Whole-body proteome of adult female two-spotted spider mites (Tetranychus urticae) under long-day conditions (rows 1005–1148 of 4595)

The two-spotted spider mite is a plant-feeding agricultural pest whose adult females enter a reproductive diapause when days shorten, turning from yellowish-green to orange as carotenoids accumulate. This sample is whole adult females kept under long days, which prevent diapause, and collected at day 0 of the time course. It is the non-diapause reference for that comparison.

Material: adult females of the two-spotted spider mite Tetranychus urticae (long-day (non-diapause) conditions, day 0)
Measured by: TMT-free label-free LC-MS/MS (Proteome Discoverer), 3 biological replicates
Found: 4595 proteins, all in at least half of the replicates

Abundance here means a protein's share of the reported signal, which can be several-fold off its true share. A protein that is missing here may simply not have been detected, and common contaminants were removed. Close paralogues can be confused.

length:482 (n/a) (coatomer subunit alpha) (tetur09g05170): 0.019%; length:308 (n/a) (hypothetical protein) (tetur19g00900): 0.019%; length:324 (mts) (microtubule star (mts)) (n/a) (serine/threonine-protein phosphatase PP2A catalytic subunit) (tetur07g06340): 0.018%; length:445 (n/a) (PREDICTED: iron/zinc purple acid phosphatase-like protein-like) (tetur26g02390): 0.018%; length:613 (TuABCF-01) (ABC-transporter, class F) (tetur20g02610): 0.018%; length:137 (n/a) (vitellogenin) (tetur03g09310): 0.018%; length:355 (n/a) (guanine nucleotide-binding protein G) (tetur04g03270): 0.018%; length:729 (n/a) (PREDICTED: nucleolar protein 1, 120kDa) (tetur06g06210): 0.018%; length:360 (n/a) (GDP-mannose pyrophosphorylase) (tetur02g12110): 0.018%; length:203 (n/a) (Flavin reductase) (tetur23g01640): 0.018%; length:714 (n/a) (elongation factor G) (tetur01g14070): 0.018%; length:1101 (XPO7) (Exportin 7) (tetur02g04890): 0.018%; length:456 (n/a) (eukaryotic translation initiation factor 5) (tetur01g12280): 0.018%; length:946 (n/a) (unnamed protein product) (tetur07g07460): 0.018%; length:101 (n/a) (CDGSH iron sulfur domain-containing protein 1) (tetur14g00300): 0.018%; length:226 (n/a) (Hypothetical protein) (tetur03g04460): 0.018%; length:367 (n/a) (developmentally regulated GTP-binding protein 1) (tetur06g06310): 0.018%; length:116 (n/a) (Tubulin-specific chaperone A) (tetur02g08530): 0.018%.
length:323 (n/a) (beta-lactamase-like protein 2) (tetur13g00420): 0.018%; length:216 (TuGSTd04) (Glutathione S-transferase, class delta) (tetur01g02500): 0.018%; length:872 (n/a) (SMC1) (tetur37g01120): 0.018%; length:420 (n/a) (glycosyltransferase, MGT family) (tetur06g06100): 0.018%; length:208 (RAB1) (Ras-like GTP-binding protein) (tetur19g02010): 0.018%; length:310 (n/a) (Palmitoyl-protein thioesterase 1 precursor) (tetur10g02560): 0.018%; length:329 (n/a) (PHYH) (tetur17g00610): 0.018%; length:459 (pont) (pontin) (n/a) (ruvB-like 1) (tetur01g12020): 0.018%; length:214 (n/a) (Chromobox protein homolog 3) (tetur04g08730): 0.018%; length:344 (n/a) (poly) (tetur08g05220): 0.018%; length:184 (n/a) (Acyl carrier protein, mitochondrial precursor) (tetur19g03200): 0.018%; length:325 (TuPap-39) (Cathepsin L) (n/a) (hypothetical protein) (tetur12g04631): 0.018%; length:443 (n/a) (Hypothetical protein) (tetur07g06920): 0.018%; length:418 (n/a) (unnamed protein product) (tetur26g00730): 0.018%; length:215 (n/a) (Hypothetical protein) (tetur19g02390): 0.018%; length:302 (n/a) (Enoyl-CoA hydratase/isomerase) (tetur07g06080): 0.018%; length:783 (n/a) (cyclin-G-associated kinase) (tetur10g02810): 0.018%; length:910 (n/a) (dynamin-like 120 kDa protein, mitochondrial precursor) (tetur29g00210): 0.018%.
length:157 (n/a) (prefoldin subunit 2) (tetur04g07820): 0.018%; length:483 (n/a) (PREDICTED: iron/zinc purple acid phosphatase-like protein-like) (tetur26g01480): 0.018%; length:128 (n/a) (hypothetical protein) (tetur04g00220): 0.018%; length:129 (n/a) (CG3939) (tetur31g00140): 0.018%; length:153 (n/a) (Eukaryotic translation initiation factor 1A, X-chromosomal) (tetur09g04810): 0.018%; length:185 (n/a) (1,2-dihydroxy-3-keto-5-methylthiopentene dioxygenase) (tetur11g00510): 0.018%; length:506 (n/a) (phenylalanyl-tRNA synthetase alpha chain) (tetur23g01540): 0.018%; length:576 (n/a) (poly) (tetur11g02310): 0.018%; length:202 (n/a) (hypothetical protein) (tetur16g02150): 0.017%; length:342 (n/a) (alpha/beta hydrolase fold protein) (tetur05g01430): 0.017%; length:292 (n/a) (unnamed protein product) (tetur28g00850): 0.017%; length:391 (n/a) (DnaJ) (tetur01g13400): 0.017%; length:176 (MYL1 (tetur20g03410): 0.017%; length:523 (GBA1) (O-Glycosyl hydrolase Family 30, putative Glucosylceramidase) (n/a) (unnamed protein product) (tetur04g00790): 0.017%; length:609 (n/a) (unnamed protein product) (tetur05g09050): 0.017%; length:459 (n/a) (beta-lactamase) (tetur02g05150): 0.017%; length:4017 (n/a) (vitellogenin) (tetur20g01230): 0.017%; length:185 (COX4a) (cytochrome c oxidase subunit IV) (n/a) (cytochrome c oxidase subunit IV) (tetur17g03100): 0.017%.
length:977 (n/a) (antigen B membrane protein) (tetur39g00360): 0.017%; length:525 (n/a) (solute carrier family 2, facilitated glucose transporter member 3) (tetur08g02080): 0.017%; length:210 (n/a) (grpE protein homolog 1, mitochondrial precursor) (tetur01g02140): 0.017%; length:198 (n/a) (troponin i) (tetur30g00250): 0.017%; length:525 (n/a) (N-acetylglucosamine-phosphate mutase) (tetur04g07120): 0.017%; length:362 (n/a) (glycogenin) (tetur29g01640): 0.017%; length:1212 (n/a) (structural maintenance of chromosomes protein 3) (tetur18g02260): 0.017%; length:283 (n/a) (unnamed protein product) (tetur03g04070): 0.017%; length:568 (AMY) (alpha amylase, probably salivary) (n/a) (Hypothetical protein) (tetur11g04920): 0.017%; length:327 (SPUF1) (Secreted Protein of Unknown Function) (n/a) (Hypothetical protein) (tetur02g12850): 0.017%; length:587 (n/a) (syntaxin binding protein 1) (tetur13g00570): 0.017%; length:112 (n/a) (Hypothetical protein) (tetur11g05130): 0.017%; length:84 (n/a) (40S ribosomal protein S21) (tetur37g00800): 0.017%; length:115 (n/a) (PREDICTED: transcription elongation factor B polypeptide 1-like) (tetur05g01020): 0.017%; length:190 (n/a) (PREDICTED: histidine triad nucleotide-binding protein 1-like) (tetur32g00430): 0.017%; length:148 (n/a) (Hypothetical protein) (tetur11g02420): 0.017%; length:378 (CSNK2) (Casein kinase II subunit alpha) (tetur09g03850): 0.017%; length:309 (n/a) (Hypothetical protein) (tetur16g02230): 0.017%.
length:419 (n/a) (lipase 1 precursor) (tetur05g00990): 0.017%; length:284 (n/a) (Mitochondrial import inner membrane translocase subunit Tim13) (tetur22g01060): 0.017%; length:291 (n/a) (RecName: Full) (tetur04g04780): 0.017%; length:422 (n/a) (unnamed protein product) (tetur27g01550): 0.017%; length:158 (CPR 27) (cuticle protein) (tetur01g12830): 0.017%; length:245 (n/a) (chaperone DnaJ domain protein) (tetur08g01570): 0.016%; length:325 (n/a) (pleckstrin homology domain-containing family F member 2) (tetur06g05850): 0.016%; length:2319 (n/a) (fatty acid synthase) (tetur02g10240): 0.016%; length:312 (n/a) (Hypothetical protein) (tetur14g02720): 0.016%; length:1047 (n/a) (PREDICTED: similar to oxidase/peroxidase) (tetur19g00570): 0.016%; length:262 (n/a) (unnamed protein product) (tetur12g00770): 0.016%; length:244 (n/a) (medium-chain specific acyl-CoA dehydrogenase, mitochondrial precursor) (tetur04g05000): 0.016%; length:112 (n/a) (ribosomal protein L21) (tetur07g02830): 0.016%; length:163 (n/a) (cytochrome c oxidase subunit Va) (tetur01g04460): 0.016%; length:573 (n/a) (unnamed protein product) (tetur25g00990): 0.016%; length:250 (n/a) (replication protein A2, 32kDa) (tetur01g13250): 0.016%; length:260 (n/a) (DEAD) (tetur08g07860): 0.016%; length:339 (n/a) (HD domain-containing protein 2) (tetur01g12700): 0.016%.
length:234 (n/a) (Proteasome subunit alpha type-2) (tetur05g04890): 0.016%; length:439 (n/a) (Mandelate racemase/muconate lactonizing protein) (tetur22g00820): 0.016%; length:672 (n/a) (PREDICTED: similar to glucose dehydrogenase) (tetur224g00010): 0.016%; length:1578 (n/a) (PREDICTED: similar to Activating signal cointegrator 1 complex subunit 3) (tetur31g00060): 0.016%; length:220 (TuGSTd11) (Glutathione S-transferase, class delta) (TuGSTd11) (Glutathione S-transferase, class delta) (tetur26g01490): 0.016%; length:315 (n/a) (mitochondrial 2-oxoglutarate/malate carrier protein) (tetur03g08570): 0.016%; length:266 (n/a) (proteasome activator complex subunit 3) (tetur03g00350): 0.016%; length:306 (n/a) (solute carrier family 25, member 1) (tetur08g07540): 0.016%; length:211 (n/a) (uridine 5'-monophosphate synthase) (tetur09g00340): 0.016%; length:676 (n/a) (pentatricopeptide repeat-containing protein 3, mitochondrial precursor) (tetur05g03920): 0.016%; length:120 (n/a) (myotrophin) (tetur02g00670): 0.016%; length:85 (Ndufa4) (NADH-ubiquinone reductase complex 1 MLRQ subunit-4) (n/a) (PREDICTED: NADH dehydrogenase) (n/a) (PREDICTED: NADH dehydrogenase) (tetur29g00200): 0.016%; length:133 (n/a) (SH3 domain-binding glutamic acid-rich-like protein 3) (tetur16g00900): 0.016%; length:352 (p38) (p38, Mpk2, MAP-Kinase) (n/a) (MAP-Kinase) (n/a) (Hypothetical protein) (tetur02g00790): 0.016%; length:252 (n/a) (GF11309) (tetur17g01700): 0.016%; length:485 (AdR) (Adrenodoxin reductase) (tetur24g02200): 0.016%; length:897 (DESP2) (Protein with N & C-terminal Destabilase Domains) (n/a) (lysozyme) (tetur03g05900): 0.016%; length:733 (n/a) (histidyl-tRNA synthetase, cytoplasmic) (tetur07g05570): 0.016%.
length:207 (n/a) (proteasome subunit beta type-3) (tetur05g06500): 0.016%; length:725 (n/a) (PREDICTED: similar to brain chitinase and chia) (tetur16g01310): 0.016%; length:538 (n/a) (conserved hypothetical protein) (tetur38g00060): 0.016%; length:1464 (n/a) (PREDICTED: similar to ankyrin 2,3/unc44) (tetur10g04260): 0.016%; length:210 (MSRA) (peptide methionine sulfoxide reductase) (tetur14g03230): 0.016%; length:355 (n/a) (guanine nucleotide-binding protein G) (tetur05g01580): 0.016%; length:260 (n/a) (n/a) (tetur40g00391): 0.016%; length:1343 (n/a) (conserved hypothetical protein) (tetur10g03160): 0.016%; length:105 (n/a) (scaffold protein) (tetur16g00250): 0.016%; length:314 (n/a) (Hypothetical protein) (tetur05g01920): 0.016%; length:406 (n/a) (NADH dehydrogenase) (tetur03g06330): 0.016%; length:241 (n/a) (eukaryotic translation initiation factor 3 subunit J) (tetur03g01310): 0.016%; length:1072 (n/a) (unnamed protein product) (tetur16g01810): 0.016%; length:129 (n/a) (NHP2-like protein 1) (tetur27g01210): 0.016%; length:644 (n/a) (AMP-dependent synthetase and ligase) (tetur02g12630): 0.016%; length:2299 (n/a) (PREDICTED: similar to DnaJ) (tetur21g01750): 0.016%; length:744 (Ubtf) (upstream binding transcription factor) (n/a) (Ubtf protein) (tetur28g01880): 0.016%; length:351 (n/a) (mitochondrial import inner membrane translocase subunit tim44) (tetur02g00320): 0.016%.
length:1659 (n/a) (PREDICTED: hypothetical protein) (tetur29g00440): 0.016%; length:550 (n/a) (ATP-dependent RNA helicase DBP9) (tetur17g02370): 0.015%; length:482 (n/a) (unnamed protein product) (tetur05g01840): 0.015%; length:247 (n/a) (6-phosphogluconolactonase) (tetur14g02430): 0.015%; length:98 (n/a) (Activated RNA polymerase II transcriptional coactivator p15) (tetur03g05330): 0.015%; length:441 (n/a) (unnamed protein product) (tetur20g01980): 0.015%; length:1494 (n/a) (nucleoporin 160 kDa) (tetur13g03750): 0.015%; length:719 (TuABCF-03) (ABC-transporter, class F) (tetur32g00490): 0.015%; length:676 (n/a) (pseudouridylate synthase 7 homolog) (tetur16g00640): 0.015%; length:915 (n/a) (PREDICTED: similar to Band 4.1-like protein 3) (tetur17g00600): 0.015%; length:474 (n/a) (glutathione synthetase) (tetur34g00580): 0.015%; length:978 (n/a) (PREDICTED: topoisomerase) (tetur10g02930): 0.015%; length:58 (n/a) (PREDICTED: hypothetical protein) (tetur30g01740): 0.015%; length:213 (n/a) (Hypothetical protein) (tetur01g10180): 0.015%; length:716 (n/a) (unnamed protein product) (tetur04g01550): 0.015%; length:461 (n/a) (hypothetical protein DDB_G0285635) (tetur02g01380): 0.015%; length:532 (n/a) (PREDICTED: similar to oxidase/peroxidase) (tetur07g02930): 0.015%; length:448 (n/a) (PREDICTED: iron/zinc purple acid phosphatase-like protein-like) (tetur26g02380): 0.015%.